# C35B1.5 (Thioredoxin domain-containing protein), Caenorhabditis elegans

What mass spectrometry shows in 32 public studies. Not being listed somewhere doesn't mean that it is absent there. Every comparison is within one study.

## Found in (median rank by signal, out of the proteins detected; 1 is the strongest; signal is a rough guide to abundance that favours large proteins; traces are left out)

- dauer larva  rank 140 of 3100 (1 study)
- whole organism  rank 250 of 4100 (6 studies, 200 to 440)
- larva  rank 270 of 3300 (1 study)
- whole worm  rank 200 of 1400 (1 study)
- whole body  rank 360 of 3300 (8 studies, middle half 300 to 470)
- adult worm  rank 330 of 2100 (1 study)
- L4 larva  rank 300 of 1700 (1 study)
- whole animal  rank 550 of 4700 (4 studies, 250 to 1300)
- gonad  rank 430 of 2500 (1 study)
- young adult  rank 530 of 3000 (4 studies, 280 to 2600)
- germline  rank 340 of 720 (1 study)
- intestine  rank 710 of 2100 (1 study)
- embryo  rank 960 of 1900 (1 study)

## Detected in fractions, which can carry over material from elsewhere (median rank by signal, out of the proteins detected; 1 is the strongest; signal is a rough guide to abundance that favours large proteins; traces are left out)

- whole-animal lysate, soluble fraction  rank 120 of 4000 (1 study)
- whole animal, insoluble fraction  rank 300 of 3900 (1 study)
- larva, soluble fraction  rank 140 of 790 (1 study)
- whole animal, polysomes  rank 380 of 2900 (1 study)

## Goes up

- single whole adult Caenorhabditis elegans worms | adult day 5 vs adult day 1 | 1.9× (n=11)
- polysome fraction of Caenorhabditis elegans | GCN1 mutant vs wild type, young | 1.6× (n=3)
- soluble fraction of lysate from non-synchronized hsp-17 deletion Caenorhabditis elegans heated at 37 °C | added Sip1 vs no added chaperone | 1.6× (n=4)
- insoluble fraction of lysate from non-synchronized hsp-17 deletion Caenorhabditis elegans heated at 37 °C | added Sip1 vs no added chaperone | 7.1× (n=4)
- 1-day-old adult Caenorhabditis elegans wild-type worms | cisplatin (300 ug/ml, 6 h) vs untreated | 1.4× (n=4)

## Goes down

- single whole adult Caenorhabditis elegans worms | adult day 10 vs adult day 5 | 1.5× (n=10)
- insoluble protein aggregates from Caenorhabditis elegans | day 6 vs day 0, wild type | 3.7× (n=3)